HAL (Histidine ammonia-lyase) in Homo sapiens

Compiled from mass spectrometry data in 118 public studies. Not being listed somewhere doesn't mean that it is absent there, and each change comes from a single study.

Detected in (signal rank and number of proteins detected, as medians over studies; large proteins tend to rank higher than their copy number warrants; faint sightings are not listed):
  stratum corneum [no. 120 of 3500 (1 study)]
  intracranial artery [no. 50 of 420 (1 study)]
  alveoli [no. 150 of 1400 (1 study)]
  pancreatic stroma [no. 180 of 2000 (1 study)]
  organotypic epidermis [no. 330 of 6700 (1 study)]
  epidermis [no. 120 of 820 (4 studies, 34 to 670)]
  small airway [no. 250 of 2600 (1 study)]
  inner limiting membrane [no. 140 of 670 (1 study)]
  sweat [no. 180 of 920 (2 studies, 170 to 180)]
  epithelium overlying fibroblastic foci [no. 300 of 2500 (1 study)]
  skin epidermis [no. 93 of 240 (1 study)]
  tubulointerstitium [no. 240 of 1300 (1 study)]
  arterial media [no. 230 of 670 (1 study)]
  epiretinal membrane [no. 350 of 1200 (1 study)]
  gastric tumor tissue [no. 400 of 1500 (1 study)]
  liver spheroids [no. 760 of 3700 (2 studies, 710 to 800)]
  Purkinje cells [no. 760 of 3400 (1 study)]
  gastric tumor stroma [no. 520 of 1500 (1 study)]
  liver [no. 950 of 4700 (19 studies, middle half 650 to 1100)]
  exocrine pancreas parenchyma [no. 700 of 2500 (1 study)]
  honeycomb cyst airway [no. 850 of 3500 (1 study)]
  glomerulus [no. 690 of 2300 (2 studies, 170 to 1200)]
  epidermis of skin equivalent [no. 880 of 3700 (1 study)]
  bile [no. 670 of 2000 (2 studies, 610 to 730)]
  naive B cells [no. 640 of 1800 (1 study)]
  pancreatic duct-like organoids [no. 980 of 4200 (1 study)]
  hepatocytes [no. 920 of 3500 (7 studies, 570 to 1200)]
  skin organoid epidermis [no. 1400 of 7100 (1 study)]
  primary hepatocytes [no. 1100 of 4900 (3 studies, 620 to 1600)]
  CHP-212 cells [no. 810 of 1900 (1 study)]
  hepatocyte spheroids [no. 1100 of 3200 (3 studies, 690 to 1400)]
  skin [no. 1100 of 2900 (9 studies, middle half 170 to 1500)]
  CD8+ T cells [no. 1000 of 2100 (1 study)]
  soleus muscle [no. 1400 of 3600 (1 study)]
  thrombus [no. 1100 of 2300 (1 study)]
  aqueous humor [no. 970 of 1500 (2 studies, 760 to 1200)]
  metastatic pancreatic ductal adenocarcinoma tumor [no. 2100 of 7000 (1 study)]
  ocular surface [no. 1000 of 1600 (1 study)]
  fibroblastic foci [no. 1400 of 2700 (1 study)]
  T cells [no. 1600 of 3000 (2 studies, 1100 to 2100)]
  urine [no. 1500 of 2300 (1 study)]
  thoracic aorta [no. 2600 of 6800 (1 study)]
  melanoma [no. 2500 of 6100 (2 studies, 2300 to 2600)]
  anus [no. 1600 of 2600 (1 study)]
  Huh7 cells (Homo sapiens with SARS coronavirus) [no. 2800 of 6500 (1 study)]
  colon goblet cells [no. 2800 of 6800 (1 study)]
  tear fluid [no. 2000 of 3100 (2 studies, 1900 to 2000)]
  intermediate monocytes [no. 2400 of 4100 (1 study)]
  pancreas [no. 3300 of 6400 (1 study)]
  ML-2 cells [no. 3200 of 5800 (1 study)]
  neutrophils [no. 3000 of 5000 (1 study)]
  kidney tubules [no. 3100 of 5000 (1 study)]
  blood neutrophils [no. 3300 of 5000 (1 study)]
  transplanted colon organoids [no. 3200 of 4700 (1 study)]
  Huh7 cells (Homo sapiens with MERS coronavirus) [no. 4000 of 6900 (1 study)]
  colon organoids [no. 4300 of 7400 (1 study)]
  adrenal gland [no. 4200 of 6300 (1 study)]
  cardiac organoids [no. 4300 of 6600 (1 study)]
  head and neck squamous cell carcinoma tumor [no. 5100 of 9200 (1 study)]
  Merkel cell carcinoma xenograft tumor (Homo sapiens with Mus musculus) [no. 5600 of 11000 (1 study)]
  exocrine pancreas [no. 4600 of 6700 (1 study)]
  LS1034 cells [no. 5000 of 7900 (1 study)]

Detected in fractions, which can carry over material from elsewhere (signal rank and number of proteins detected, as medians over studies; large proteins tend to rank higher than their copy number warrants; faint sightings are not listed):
  colorectal cancer organoids, culture medium [no. 240 of 3700 (1 study)]
  skin, amyloid fibril extract [no. 250 of 1900 (1 study)]
  K562 cells, SMA-resistant membranes [no. 210 of 710 (1 study)]
  MCF7 cells, extracellular vesicles [no. 650 of 2600 (1 study)]
  A549 cells, late endosomes (Homo sapiens with Influenza A virus) [no. 1300 of 7200 (1 study)]
  LS1034 cells, culture medium [no. 1200 of 5700 (1 study)]
  SW480 cells, culture medium [no. 1100 of 5100 (1 study)]
  plasma cells, cell surface [no. 1000 of 3500 (1 study)]
  A549 cells, early endosomes (Homo sapiens with Influenza A virus) [no. 2100 of 7400 (1 study)]

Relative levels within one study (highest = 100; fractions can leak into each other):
  hepatocytes 100, Kupffer cells 2, liver sinusoidal endothelial cells 1
  COG-LL-394h cells 100, COG-LL-355h cells 64, MHH-CALL-3 cells 56, MHH-CALL-4 cells 56, down to TANOUE cells 13
  fractions of MDA-MB-231 cells: large extracellular vesicles 100, blebbisomes 26, motile vesicles 21, small extracellular vesicles 12

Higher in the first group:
  embryoid body differentiation vs undifferentiated stem cells — embryoid bodies differentiated from human H9 embryonic stem cells vs human H9 embryonic stem cells — 1.6-fold (n=3)
  embryoid body differentiation vs undifferentiated stem cells — embryoid bodies differentiated from human HS980 embryonic stem cells vs human HS980 embryonic stem cells — 1.9-fold (n=3)
  hypoxia (1% O2, 1 week) vs normoxia (21% O2) — human HEK293 wild-type cells — quantified only in Hypoxia (n=3)
  serum-free substitute vs fetal bovine serum at seeding, 1 week culture — 3D spheroids of primary human hepatocytes — 2.3-fold (n=4)
  serum-free substitute vs fetal bovine serum at seeding, 2 weeks culture — 3D spheroids of primary human hepatocytes — 2.8-fold (n=4)
  serum-free substitute vs fetal bovine serum at seeding, 3 weeks culture — 3D spheroids of primary human hepatocytes — 3-fold (n=4)
  pro-fibrotic conditions (no bFGF, higher seeding density) vs control (bFGF) — decellularized extracellular matrix deposited by iPSC-derived cardiac fibroblasts — 3.4-fold (n=3)
  severe alcohol-related hepatitis vs healthy liver — RIPA-soluble protein fraction of human liver tissue — 1.7-fold (n=11)
  alcohol-related cirrhosis vs healthy liver — RIPA-soluble protein fraction of human liver tissue — 3.4-fold (n=11)
  IFN-γ (48 h) vs no IFN-γ, both with negative control siRNA — human NCI-H1944 lung adenocarcinoma cells — 1.4-fold (n=3)
  MVA infection (12 h) vs mock-infected (12 h) — PMA-differentiated human THP-1 macrophages — 3.7-fold (n=2)
  MVA infection with cytosine arabinoside (12 h) vs mock-infected (12 h) — PMA-differentiated human THP-1 macrophages — 4.1-fold (n=2)
  heat-inactivated MVA (12 h) vs mock-infected (12 h) — PMA-differentiated human THP-1 macrophages — 1.8-fold (n=2)

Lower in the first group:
  PNPLA3-I148M vs wild-type PNPLA3 — human Hep3B hepatoma cells with endogenous PNPLA3 (HiBiT-tagged) — 1.4-fold (n=8)
  10 mM FAC with copper vs untreated — human Huh7 hepatoma cells — 1.7-fold (n=4)
  iPSC 201B7 vs parental dermal fibroblasts — human induced pluripotent stem cells 201B7 vs human dermal fibroblasts HDF1388 in culture — quantified only in Fibroblasts (n=3)
  hepatocellular carcinoma tumor vs adjacent non-tumor tissue — liver tissue from patients with hepatocellular carcinoma — 3.1-fold (n=124)
  lymphocyte-rich hepatocellular carcinoma vs adjacent normal tissue — formalin-fixed paraffin-embedded liver tissue from patients with hepatocellular carcinoma — 1.8-fold (n=13)
  hepatocellular carcinoma tumor vs adjacent non-tumorous liver — immune cell-depleted cell pellets (tumor, hepatocyte and stromal cells) from liver tissue of patients with hepatocellular carcinoma — 8.7-fold (n=29)
  fixed for 24 h (1) vs fresh — single human MDA cells — 1.5-fold (n=19)
  day 10 vs day 1 of differentiation, with IGF1 — primary human myotubes differentiated in culture from skeletal muscle myoblasts in serum-free medium — 1.6-fold (n=4)
  2 days after wounding vs 1 day after wounding — full-thickness skin biopsies from leg wounds of healthy older adults — 2.7-fold (n=14)
  7 days after wounding vs 1 day after wounding — full-thickness skin biopsies from leg wounds of healthy older adults — 3.2-fold (n=14)

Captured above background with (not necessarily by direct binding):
  CD9-TurboID vs cytosolic TurboID, 30 min biotin — streptavidin pull-downs of biotinylated proteins from CD9-knockout human A549 lung epithelial cells — quantified only in CD9 uninfected 30 min (n=3)
  CD9-TurboID vs cytosolic TurboID, 60 min biotin — streptavidin pull-downs of biotinylated proteins from CD9-knockout human A549 lung epithelial cells — quantified only in CD9 uninfected 60 min (n=3)
  ZC3H4-TurboID pull-down vs wild-type control pull-down — streptavidin pull-downs from human HCT116 cells — 2.4-fold (n=5)
  EMC1-myc (Bpa variants) pull-down vs empty vector control — anti-myc pull-downs from human HEK293T cells — 3.4-fold (n=4)

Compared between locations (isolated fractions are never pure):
  late vs early endosomes, infected without amphotericin B — Homo sapiens A549 cells — 2-fold higher (n=3)
  adipocyte-fraction EVs vs stromal vascular fraction EVs — Homo sapiens extracellular vesicles — 3.4-fold lower (n=11)
  immune-enriched vs tumor-enriched cellular neighborhood — archival FFPE triple-negative breast cancer tissue, laser-microdissected cellular neighborhoods — 3.1-fold higher (n=4)
  fibroblastic foci vs IPF alveoli — laser-capture microdissected formalin-fixed lung tissue from humans — 7.8-fold lower (n=12)
  liver sinusoidal endothelial cells vs hepatocytes — Homo sapiens — 180-fold lower (n=3)
  stroma vs tumor epithelium — Homo sapiens — 2.2-fold higher (n=15)
  PC3 vs 22RV1 cells, both vehicle controls in full medium — Homo sapiens — 8.4-fold lower (n=2)